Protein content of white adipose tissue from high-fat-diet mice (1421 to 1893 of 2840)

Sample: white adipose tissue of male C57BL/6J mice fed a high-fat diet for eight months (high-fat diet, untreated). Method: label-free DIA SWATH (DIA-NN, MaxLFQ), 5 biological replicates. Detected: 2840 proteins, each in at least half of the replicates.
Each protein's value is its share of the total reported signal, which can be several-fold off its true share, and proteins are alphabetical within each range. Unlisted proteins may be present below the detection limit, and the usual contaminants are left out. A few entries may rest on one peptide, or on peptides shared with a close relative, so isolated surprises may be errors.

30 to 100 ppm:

| symbol | protein name |
| --- | --- |
| Abcd2 | ATP-binding cassette sub-family D member 2 |
| Abcf1 | ATP-binding cassette sub-family F member 1 |
| Acot7 | Cytosolic acyl coenzyme A thioester hydrolase |
| Acp6 | Lysophosphatidic acid phosphatase type 6 |
| Acss2 | Acetyl-coenzyme A synthetase, cytoplasmic |
| Actl6a | Actin-like protein 6A |
| Actn3 | Alpha-actinin-3 |
| Actr1a | Alpha-centractin |
| Acy1 | Aminoacylase-1 |
| Acy3 | N-acyl-aromatic-L-amino acid amidohydrolase (carboxylate-forming) |
| Add1 | Alpha-adducin |
| Add3 | Gamma-adducin |
| Adi1 | Acireductone dioxygenase |
| Adrm1 | Proteasomal ubiquitin receptor ADRM1 |
| Agfg1 | Arf-GAP domain and FG repeat-containing protein 1 |
| Agfg2 | Arf-GAP domain and FG repeat-containing protein 2 |
| Ahcyl2 | Putative adenosylhomocysteinase 3 |
| Aifm2 | Ferroptosis suppressor protein 1 |
| Akt1s1 | Proline-rich AKT1 substrate 1 |
| Aldh1b1 | Aldehyde dehydrogenase X, mitochondrial |
| Aldh7a1 | Alpha-aminoadipic semialdehyde dehydrogenase |
| Aldoc | Fructose-bisphosphate aldolase C |
| Alyref | THO complex subunit 4 |
| Amdhd2 | N-acetylglucosamine-6-phosphate deacetylase |
| Aox1 | Aldehyde oxidase 1 |
| Ap1b1 | AP-1 complex subunit beta-1 |
| Ap2b1 | AP-2 complex subunit beta |
| Apcs | Serum amyloid P-component |
| Appl1 | DCC-interacting protein 13-alpha |
| Arf1 | ADP-ribosylation factor 1 |
| Arf6 | ADP-ribosylation factor 6 |
| Arhgap17 | Rho GTPase-activating protein 17 |
| Arhgap25 | Rho GTPase-activating protein 25 |
| Arl2 | ADP-ribosylation factor-like protein 2 |
| Arrb1 | Beta-arrestin-1 |
| Arsa | Arylsulfatase A |
| Arsb | Arylsulfatase B |
| As3mt | Arsenite methyltransferase |
| Atad3 |  |
| Atg3 | Ubiquitin-like-conjugating enzyme ATG3 |
| Atp1a1 | Sodium/potassium-transporting ATPase subunit alpha-1 |
| Atp1a2 | Sodium/potassium-transporting ATPase subunit alpha-2 |
| Atp5mg | ATP synthase F(0) complex subunit g, mitochondrial |
| Atp5mj | ATP synthase F(0) complex subunit j, mitochondrial |
| Atp6v0d1 | V-type proton ATPase subunit d 1 |
| Atp6v1d | V-type proton ATPase subunit D |
| Atp6v1g1 | V-type proton ATPase subunit G 1 |
| Atxn2l | Ataxin-2-like protein |
| Bax | Apoptosis regulator BAX |
| Bcam | Basal cell adhesion molecule |
| Bcap31 | B-cell receptor-associated protein 31 |
| Bin1 | Myc box-dependent-interacting protein 1 |
| Bles03 | UPF0696 protein C11orf68 homolog |
| Blmh | Bleomycin hydrolase |
| Bola1 | BolA-like protein 1 |
| Bpgm | Bisphosphoglycerate mutase |
| Bsdc1 | BSD domain-containing protein 1 |
| Btf3 | Transcription factor BTF3 |
| Camk1 | Calcium/calmodulin-dependent protein kinase type 1 |
| Camk2a | Calcium/calmodulin-dependent protein kinase type II subunit alpha |
| Casp1 | Caspase-1 |
| Casp8 | Caspase-8 |
| Cav2 | Caveolin-2 |
| Cbr4 | 3-oxoacyl-[acyl-carrier-protein] reductase |
| Cbx3 | Chromobox protein homolog 3 |
| Cc2d1a | Coiled-coil and C2 domain-containing protein 1A |
| Cc2d1b | Coiled-coil and C2 domain-containing protein 1B |
| Ccar1 | Cell division cycle and apoptosis regulator protein 1 |
| Ccdc22 | Coiled-coil domain-containing protein 22 |
| Ccs | Copper chaperone for superoxide dismutase |
| Cd44 | CD44 antigen |
| Cdh5 | Cadherin-5 |
| Cenpv | Centromere protein V |
| Cfap221 | Cilia- and flagella-associated protein 221 |
| Cfp | Properdin |
| Chchd6 | MICOS complex subunit Mic25 |
| Chil3 | Chitinase-like protein 3 |
| Chordc1 | Cysteine and histidine-rich domain-containing protein 1 |
| Chpt1 | Cholinephosphotransferase 1 |
| Ckap4 | Cytoskeleton-associated protein 4 |
| Clpp | ATP-dependent Clp protease proteolytic subunit, mitochondrial |
| Cnn2 | Calponin-2 |
| Coa3 | Cytochrome c oxidase assembly factor 3 homolog, mitochondrial |
| Coasy | Bifunctional coenzyme A synthase |
| Col3a1 | Collagen alpha-1(III) chain |
| Col5a1 | Collagen alpha-1(V) chain |
| Commd2 | COMM domain-containing protein 2 |
| Copa | Coatomer subunit alpha |
| Copb2 | Coatomer subunit beta' |
| Copg1 | Coatomer subunit gamma-1 |
| Cops5 | COP9 signalosome complex subunit 5 |
| Cops6 | COP9 signalosome complex subunit 6 |
| Cops7a | COP9 signalosome complex subunit 7a |
| Copz1 | Coatomer subunit zeta-1 |
| Coro7 | Coronin-7 |
| Cpn1 | Carboxypeptidase N catalytic chain |
| Cpne3 | Copine-3 |
| Crym | Ketimine reductase mu-crystallin |
| Csk | Tyrosine-protein kinase CSK |
| Cst3 | Cystatin-C |
| Cstf2 | Cleavage stimulation factor subunit 2 |
| Ctnnd1 | Catenin delta-1 |
| Ctss | Cathepsin S |
| Cttnbp2nl | CTTNBP2 N-terminal-like protein |
| Cutc | Copper homeostasis protein cutC homolog |
| Cyb5b | Cytochrome b5 type B |
| Cyp3a16 | Cytochrome P450 3A16 |
| Dbn1 | Drebrin |
| Dctn5 | Dynactin subunit 5 |
| Ddi2 | Protein DDI1 homolog 2 |
| Ddx39b | Spliceosome RNA helicase Ddx39b |
| Ddx6 | Probable ATP-dependent RNA helicase DDX6 |
| Dek | Protein DEK |
| Dglucy | D-glutamate cyclase, mitochondrial |
| Dhfr | Dihydrofolate reductase |
| Dhrs1 | Dehydrogenase/reductase SDR family member 1 |
| Dhrs7 | Dehydrogenase/reductase SDR family member 7 |
| Dlg1 | Disks large homolog 1 |
| Dnajc19 | Mitochondrial import inner membrane translocase subunit TIM14 |
| Dnajc24 | DnaJ homolog subfamily C member 24 |
| Dnm3 | Dynamin-3 |
| Dpp4 | Dipeptidyl peptidase 4 |
| Dpy30 | Protein dpy-30 homolog |
| Dpys | Dihydropyrimidinase |
| Drg2 | Developmentally-regulated GTP-binding protein 2 |
| Dtd2 | D-aminoacyl-tRNA deacylase 2 |
| Dync1h1 | Cytoplasmic dynein 1 heavy chain 1 |
| Dync1li1 | Cytoplasmic dynein 1 light intermediate chain 1 |
| Eci2 | Enoyl-CoA delta isomerase 2 |
| Edf1 | Endothelial differentiation-related factor 1 |
| Efemp1 | EGF-containing fibulin-like extracellular matrix protein 1 |
| Egfr | Epidermal growth factor receptor |
| Ehd3 | EH domain-containing protein 3 |
| Ehd4 | EH domain-containing protein 4 |
| Eif2s3x | Eukaryotic translation initiation factor 2 subunit 3, X-linked |
| Eif3g | Eukaryotic translation initiation factor 3 subunit G |
| Eif3h | Eukaryotic translation initiation factor 3 subunit H |
| Eif4g1 | Eukaryotic translation initiation factor 4 gamma 1 |
| Eif4h | Eukaryotic translation initiation factor 4H |
| Elob | Elongin-B |
| Emc2 | ER membrane protein complex subunit 2 |
| Emc8 | ER membrane protein complex subunit 8 |
| Eml2 | Echinoderm microtubule-associated protein-like 2 |
| Endog | Endonuclease G, mitochondrial |
| Enpep | Glutamyl aminopeptidase |
| Eny2 | Transcription and mRNA export factor ENY2 |
| Eps15 | Epidermal growth factor receptor substrate 15 |
| Eps15l1 | Epidermal growth factor receptor substrate 15-like 1 |
| Ergic1 | Endoplasmic reticulum-Golgi intermediate compartment protein 1 |
| Erh | Enhancer of rudimentary homolog |
| Esam | Endothelial cell-selective adhesion molecule |
| Esyt2 | Extended synaptotagmin-2 |
| Etfrf1 | Electron transfer flavoprotein regulatory factor 1 |
| Evl | Ena/VASP-like protein |
| F10 | Coagulation factor X |
| F12 | Coagulation factor XII |
| Fabp3 | Fatty acid-binding protein, heart |
| Fahd2 |  |
| Fam136a | Protein FAM136A |
| Farsa | Phenylalanine--tRNA ligase alpha subunit |
| Farsb | Phenylalanine--tRNA ligase beta subunit |
| Fbl | rRNA 2'-O-methyltransferase fibrillarin |
| Fdx1 | Adrenodoxin, mitochondrial |
| Fermt2 | Fermitin family homolog 2 |
| Fhit | Bis(5'-adenosyl)-triphosphatase |
| Fhl3 | Four and a half LIM domains protein 3 |
| Fkbp5 | Peptidyl-prolyl cis-trans isomerase FKBP5 |
| Fmr1 | Fragile X messenger ribonucleoprotein 1 |
| Fnta | Protein farnesyltransferase/geranylgeranyltransferase type-1 subunit alpha |
| Frk | Tyrosine-protein kinase FRK |
| Fuom | Fucose mutarotase |
| Fut11 | GDP-fucose protein O-fucosyltransferase 4 |
| Fxr1 | RNA-binding protein FXR1 |
| G3bp2 | Ras GTPase-activating protein-binding protein 2 |
| Gaa | Lysosomal alpha-glucosidase |
| Galk2 | N-acetylgalactosamine kinase |
| Gatd1 | Glutamine amidotransferase-like class 1 domain-containing protein 1 |
| Gbe1 | 1,4-alpha-glucan-branching enzyme |
| Glb1l | Beta-galactosidase-1-like protein |
| Gmfg | Glia maturation factor gamma |
| Gmppa | Mannose-1-phosphate guanylyltransferase regulatory subunit alpha |
| Gmppb | Mannose-1-phosphate guanylyltransferase catalytic subunit beta |
| Gmps | GMP synthase [glutamine-hydrolyzing] |
| Gna11 | Guanine nucleotide-binding protein subunit alpha-11 |
| Gnpda1 | Glucosamine-6-phosphate deaminase 1 |
| Golga2 | Golgin subfamily A member 2 |
| Gorasp2 | Golgi reassembly-stacking protein 2 |
| Gphn | Gephyrin |
| Gpt2 | Alanine aminotransferase 2 |
| Gpx7 | Glutathione peroxidase 7 |
| Grn | Progranulin |
| Gsdmd | Gasdermin-D |
| Gspt1 | Eukaryotic peptide chain release factor GTP-binding subunit ERF3A |
| Gstm6 | Glutathione S-transferase Mu 6 |
| Hddc2 | 5'-deoxynucleotidase HDDC2 |
| Hdgfl3 | Hepatoma-derived growth factor-related protein 3 |
| Hgd | Homogentisate 1,2-dioxygenase |
| Hgs | Hepatocyte growth factor-regulated tyrosine kinase substrate |
| Hmbs | Porphobilinogen deaminase |
| Hmgn5 | High mobility group nucleosome-binding domain-containing protein 5 |
| Hmox2 | Heme oxygenase 2 |
| Hpd | 4-hydroxyphenylpyruvate dioxygenase |
| Hsbp1 | Heat shock factor-binding protein 1 |
| Hspa4l | Heat shock 70 kDa protein 4L |
| Hsph1 | Heat shock protein 105 kDa |
| Htra2 | Serine protease HTRA2, mitochondrial |
| Igh-VJ558 | Ig heavy chain V region 108A |
| Ighv3-6 | Ig heavy chain V region 3-6 |
| Iglc2 | Ig lambda-2 chain C region |
| Inpp1 | Inositol polyphosphate 1-phosphatase |
| Iscu | Iron-sulfur cluster assembly enzyme ISCU |
| Itgb2 | Integrin beta-2 |
| Itih3 | Inter-alpha-trypsin inhibitor heavy chain H3 |
| Itsn2 | Intersectin-2 |
| Jpt2 | Jupiter microtubule associated homolog 2 |
| Jup | Junction plakoglobin |
| Kank2 | KN motif and ankyrin repeat domain-containing protein 2 |
| Kars1 | Lysine--tRNA ligase |
| Kpna3 | Importin subunit alpha-4 |
| Kyat1 | Kynurenine--oxoglutarate transaminase 1 |
| Kyat3 | Kynurenine--oxoglutarate transaminase 3 |
| Lama5 | Laminin subunit alpha-5 |
| Lamtor1 | Ragulator complex protein LAMTOR1 |
| Ldhd | Probable D-lactate dehydrogenase, mitochondrial |
| Lep | Leptin |
| Lhpp | Phospholysine phosphohistidine inorganic pyrophosphate phosphatase |
| Lifr | Leukemia inhibitory factor receptor |
| Lims2 | LIM and senescent cell antigen-like-containing domain protein 2 |
| Lman1 | Protein ERGIC-53 |
| Lpgat1 | Acyl-CoA:lysophosphatidylglycerol acyltransferase 1 |
| Lrpprc | Leucine-rich PPR motif-containing protein, mitochondrial |
| Lsm6 | U6 snRNA-associated Sm-like protein LSm6 |
| Lxn | Latexin |
| Lypla2 | Acyl-protein thioesterase 2 |
| Lyve1 | Lymphatic vessel endothelial hyaluronic acid receptor 1 |
| M6pr | Cation-dependent mannose-6-phosphate receptor |
| Macrod1 | ADP-ribose glycohydrolase MACROD1 |
| Macroh2a1 | Core histone macro-H2A.1 |
| Maoa | Amine oxidase [flavin-containing] A |
| Maob | Amine oxidase [flavin-containing] B |
| Map1s | Microtubule-associated protein 1S |
| Mapk3 | Mitogen-activated protein kinase 3 |
| Mapre1 | Microtubule-associated protein RP/EB family member 1 |
| Masp2 | Mannan-binding lectin serine protease 2 |
| Mat1a | S-adenosylmethionine synthase isoform type-1 |
| Mb | Myoglobin |
| Mbl2 | Mannose-binding protein C |
| Metap1 | Methionine aminopeptidase 1 |
| Mindy1 | Ubiquitin carboxyl-terminal hydrolase MINDY-1 |
| Mnda |  |
| Mrps36 |  |
| Mt1 | Metallothionein-1 |
| Mt2 | Metallothionein-2 |
| Mtch2 | Mitochondrial carrier homolog 2 |
| Mtmr1 | Phosphatidylinositol-3-phosphate phosphatase MTMR1 |
| Mup3 | Major urinary protein 3 |
| Myg1 | MYG1 exonuclease |
| Myh11 | Myosin-11 |
| Myo1f | Unconventional myosin-If |
| Naga | Alpha-N-acetylgalactosaminidase |
| Nagk | N-acetyl-D-glucosamine kinase |
| Napa | Alpha-soluble NSF attachment protein |
| NARS1 |  |
| Nck1 | SH2/SH3 adapter protein Nck1 |
| Ndrg1 | Protein NDRG1 |
| Ndufb1 | NADH dehydrogenase [ubiquinone] 1 beta subcomplex subunit 1 |
| Ndufs2 | NADH dehydrogenase [ubiquinone] iron-sulfur protein 2, mitochondrial |
| Ndufs7 | NADH dehydrogenase [ubiquinone] iron-sulfur protein 7, mitochondrial |
| Ndufv3 | NADH dehydrogenase [ubiquinone] flavoprotein 3, mitochondrial |
| Neu1 | Sialidase-1 |
| Nfkbie | NF-kappa-B inhibitor epsilon |
| Niban2 | Protein Niban 2 |
| Nipsnap2 | Protein NipSnap homolog 2 |
| Nipsnap3b | Protein NipSnap homolog 3B |
| Nit1 | Deaminated glutathione amidase |
| Nmi | N-myc-interactor |
| Nmral1 | NmrA-like family domain-containing protein 1 |
| Nnt | NAD(P) transhydrogenase, mitochondrial |
| Npepps | Puromycin-sensitive aminopeptidase |
| Nploc4 | Nuclear protein localization protein 4 homolog |
| Nqo2 | Ribosyldihydronicotinamide dehydrogenase [quinone] |
| Nudcd2 | NudC domain-containing protein 2 |
| Nudt2 | Bis(5'-nucleosyl)-tetraphosphatase [asymmetrical] |
| Nudt21 | Cleavage and polyadenylation specificity factor subunit 5 |
| Nudt9 | ADP-ribose pyrophosphatase, mitochondrial |
| Numa1 | Nuclear mitotic apparatus protein 1 |
| Nyap1 | Neuronal tyrosine-phosphorylated phosphoinositide-3-kinase adapter 1 |
| Opa1 | Dynamin-like GTPase OPA1, mitochondrial |
| Osbpl11 | Oxysterol-binding protein-related protein 11 |
| Otud6b | Deubiquitinase OTUD6B |
| Oxsr1 | Serine/threonine-protein kinase OSR1 |
| P4ha1 | Prolyl 4-hydroxylase subunit alpha-1 |
| Pate4 | Prostate and testis expressed protein 4 |
| Pcbd2 | Pterin-4-alpha-carbinolamine dehydratase 2 |
| Pck2 | Phosphoenolpyruvate carboxykinase [GTP], mitochondrial |
| Pcna | Proliferating cell nuclear antigen |
| Pcnp | PEST proteolytic signal-containing nuclear protein |
| Pcyt2 | Ethanolamine-phosphate cytidylyltransferase |
| Pdap1 | 28 kDa heat- and acid-stable phosphoprotein |
| Pdcd10 | Programmed cell death protein 10 |
| Pdcd6 | Programmed cell death protein 6 |
| Pde3b | cGMP-inhibited 3',5'-cyclic phosphodiesterase 3B |
| Pde6c | Cone cGMP-specific 3',5'-cyclic phosphodiesterase subunit alpha' |
| Pdia5 | Protein disulfide-isomerase A5 |
| Pdlim4 | PDZ and LIM domain protein 4 |
| Pdlim5 | PDZ and LIM domain protein 5 |
| Pecr | Peroxisomal trans-2-enoyl-CoA reductase |
| Pef1 | Peflin |
| Pes1 | Pescadillo homolog |
| Pf4 | Platelet factor 4 |
| Pfdn1 | Prefoldin subunit 1 |
| Pfkp | ATP-dependent 6-phosphofructokinase, platelet type |
| Pgam2 | Phosphoglycerate mutase 2 |
| Phyhd1 | Phytanoyl-CoA dioxygenase domain-containing protein 1 |
| Phykpl | 5-phosphohydroxy-L-lysine phospho-lyase |
| Pik3r1 | Phosphatidylinositol 3-kinase regulatory subunit alpha |
| Pitpna | Phosphatidylinositol transfer protein alpha isoform |
| Plcb1 | 1-phosphatidylinositol 4,5-bisphosphate phosphodiesterase beta-1 |
| Plekho2 | Pleckstrin homology domain-containing family O member 2 |
| Plin2 | Perilipin-2 |
| Plod3 | Multifunctional procollagen lysine hydroxylase and glycosyltransferase LH3 |
| Plp1 | Myelin proteolipid protein |
| Pltp | Phospholipid transfer protein |
| Plxdc2 | Plexin domain-containing protein 2 |
| Plxnb2 | Plexin-B2 |
| Pmm2 | Phosphomannomutase 2 |
| Pmpcb | Mitochondrial-processing peptidase subunit beta |
| Podn | Podocan |
| Poglut3 | Protein O-glucosyltransferase 3 |
| Poldip2 | Polymerase delta-interacting protein 2 |
| Pon1 | Serum paraoxonase/arylesterase 1 |
| Popdc3 | Popeye domain-containing protein 3 |
| Ppic | Peptidyl-prolyl cis-trans isomerase C |
| Ppp1ca | Serine/threonine-protein phosphatase PP1-alpha catalytic subunit |
| Ppp1cb | Serine/threonine-protein phosphatase PP1-beta catalytic subunit |
| Ppp1r12a | Protein phosphatase 1 regulatory subunit 12A |
| Ppt2 | Lysosomal thioesterase PPT2 |
| Prep | Prolyl endopeptidase |
| Prkar1a | cAMP-dependent protein kinase type I-alpha regulatory subunit |
| Prkar2a | cAMP-dependent protein kinase type II-alpha regulatory subunit |
| Prps1 | Ribose-phosphate pyrophosphokinase 1 |
| Prrc1 | Protein PRRC1 |
| Psmb5 | Proteasome subunit beta type-5 |
| Psmb9 |  |
| Psmd12 | 26S proteasome non-ATPase regulatory subunit 12 |
| Psmd5 | 26S proteasome non-ATPase regulatory subunit 5 |
| Psmd7 | 26S proteasome non-ATPase regulatory subunit 7 |
| Psph | Phosphoserine phosphatase |
| Pter | N-acetyltaurine hydrolase |
| Ptgr1 | Prostaglandin reductase 1 |
| Ptk2 | Focal adhesion kinase 1 |
| Ptrh2 | Peptidyl-tRNA hydrolase 2, mitochondrial |
| Puf60 | Poly(U)-binding-splicing factor PUF60 |
| Pycr3 | Pyrroline-5-carboxylate reductase 3 |
| Pygm | Glycogen phosphorylase, muscle form |
| Qsox1 | Sulfhydryl oxidase 1 |
| Rab11fip5 | Rab11 family-interacting protein 5 |
| Rab3d | Ras-related protein Rab-3D |
| Rab5c | Ras-related protein Rab-5C |
| Rac1 | Ras-related C3 botulinum toxin substrate 1 |
| Rars1 | Arginine--tRNA ligase, cytoplasmic |
| Rbm12 | RNA-binding protein 12 |
| Rcc1 | Regulator of chromosome condensation |
| Rcc2 | Protein RCC2 |
| Reep5 | Receptor expression-enhancing protein 5 |
| Reep6 | Receptor expression-enhancing protein 6 |
| Rela | Transcription factor p65 |
| Rgcc | Regulator of cell cycle RGCC |
| Rmdn3 | Regulator of microtubule dynamics protein 3 |
| Rock2 | Rho-associated protein kinase 2 |
| Rpl17 | Large ribosomal subunit protein uL22 |
| Rpl26 | Large ribosomal subunit protein uL24 |
| Rpl3 | Large ribosomal subunit protein uL3 |
| Rpl39 | Large ribosomal subunit protein eL39 |
| Rps5 | Small ribosomal subunit protein uS7 |
| Rps6ka3 | Ribosomal protein S6 kinase alpha-3 |
| Rrad | GTP-binding protein RAD |
| Rwdd4 | RWD domain-containing protein 4 |
| Sacm1l | Phosphatidylinositol-3-phosphatase SAC1 |
| Safb | Scaffold attachment factor B1 |
| Samm50 | Sorting and assembly machinery component 50 homolog |
| Sar1b | Small COPII coat GTPase SAR1B |
| Scfd1 | Sec1 family domain-containing protein 1 |
| Scpep1 | Retinoid-inducible serine carboxypeptidase |
| Sdf2l1 | Stromal cell-derived factor 2-like protein 1 |
| Sdsl | Serine dehydratase-like |
| Sec23a | Protein transport protein Sec23A |
| Selenof | Selenoprotein F |
| Septin11 | Septin-11 |
| Serpina3n | Serine protease inhibitor A3N |
| Serpinf2 | Alpha-2-antiplasmin |
| Serping1 | Plasma protease C1 inhibitor |
| Sf3a1 | Splicing factor 3A subunit 1 |
| Sf3b6 | Splicing factor 3B subunit 6 |
| Sfxn1 | Sideroflexin-1 |
| Sfxn3 | Sideroflexin-3 |
| Sh3bp1 | SH3 domain-binding protein 1 |
| Sh3kbp1 | SH3 domain-containing kinase-binding protein 1 |
| Sirpa | Tyrosine-protein phosphatase non-receptor type substrate 1 |
| Slc4a1 | Band 3 anion transport protein |
| Slc9a3r2 |  |
| Slirp | SRA stem-loop-interacting RNA-binding protein, mitochondrial |
| Smpdl3a | Cyclic GMP-AMP phosphodiesterase SMPDL3A |
| Snap29 | Synaptosomal-associated protein 29 |
| Snrnp40 | U5 small nuclear ribonucleoprotein 40 kDa protein |
| Snrpa1 | U2 small nuclear ribonucleoprotein A' |
| Snrpf | Small nuclear ribonucleoprotein F |
| Snta1 | Alpha-1-syntrophin |
| Sntb2 | Beta-2-syntrophin |
| Snu13 | NHP2-like protein 1 |
| Snx1 | Sorting nexin-1 |
| Snx18 | Sorting nexin-18 |
| Snx4 | Sorting nexin-4 |
| Sorbs3 | Vinexin |
| Spef1 | Sperm flagellar protein 1 |
| Spin4 | Spindlin-4 |
| Spta1 | Spectrin alpha chain, erythrocytic 1 |
| Srrm2 | Serine/arginine repetitive matrix protein 2 |
| Srrt | Serrate RNA effector molecule homolog |
| Srsf10 | Serine/arginine-rich splicing factor 10 |
| Srsf5 | Serine/arginine-rich splicing factor 5 |
| Srsf9 | Serine/arginine-rich splicing factor 9 |
| Stard5 | StAR-related lipid transfer protein 5 |
| Stmn1 | Stathmin |
| Stom | Stomatin |
| Strn | Striatin |
| Strn3 | Striatin-3 |
| Stub1 | E3 ubiquitin-protein ligase CHIP |
| Stx7 | Syntaxin-7 |
| Stxbp1 | Syntaxin-binding protein 1 |
| Sub1 | Activated RNA polymerase II transcriptional coactivator p15 |
| Sugt1 | Protein SGT1 homolog |
| Surf4 | Surfeit locus protein 4 |
| Tax1bp3 | Tax1-binding protein 3 |
| Tcea1 | Transcription elongation factor A protein 1 |
| Tcerg1 | Transcription elongation regulator 1 |
| Thop1 | Thimet oligopeptidase |
| Tjp2 | Tight junction protein 2 |
| Tmed10 | Transmembrane emp24 domain-containing protein 10 |
| Tmlhe | Trimethyllysine dioxygenase, mitochondrial |
| Tnks | Poly [ADP-ribose] polymerase tankyrase-1 |
| Tnn | Tenascin-N |
| Tomm70 | Mitochondrial import receptor subunit TOM70 |
| Tppp | Tubulin polymerization-promoting protein |
| Tra2a | Transformer-2 protein homolog alpha |
| Tra2b | Transformer-2 protein homolog beta |
| Trappc4 | Trafficking protein particle complex subunit 4 |
| Trip10 | Cdc42-interacting protein 4 |
| Tsfm | Elongation factor Ts, mitochondrial |
| Tsr2 | Pre-rRNA-processing protein TSR2 homolog |
| Tubb3 | Tubulin beta-3 chain |
| U2af2 | Splicing factor U2AF 65 kDa subunit |
| Ubap2l | Ubiquitin-associated protein 2-like |
| Ube2h | Ubiquitin-conjugating enzyme E2 H |
| Ubl5 | Ubiquitin-like protein 5 |
| Ubqln2 | Ubiquilin-2 |
| Ubxn1 | UBX domain-containing protein 1 |
| Uggt1 | UDP-glucose:glycoprotein glucosyltransferase 1 |
| Ugt1a7 | UDP-glucuronosyltransferase 1A7 |
| Uox | Uricase |
| Urad | 2-oxo-4-hydroxy-4-carboxy-5-ureidoimidazoline decarboxylase |
| Urah | 5-hydroxyisourate hydrolase |
| Uros | Uroporphyrinogen-III synthase |
| Vamp3 | Vesicle-associated membrane protein 3 |
| Vbp1 | Prefoldin subunit 3 |
| Vps36 | Vacuolar protein-sorting-associated protein 36 |
| Vps4a | Vacuolar protein sorting-associated protein 4A |
| Vps4b | Vacuolar protein sorting-associated protein 4B |
| Washc1 | WASH complex subunit 1 |
| Wasl | Actin nucleation-promoting factor WASL |
| Xpnpep1 | Xaa-Pro aminopeptidase 1 |
| Zbtb8os | Protein archease |
| Znf207 | BUB3-interacting and GLEBS motif-containing protein ZNF207 |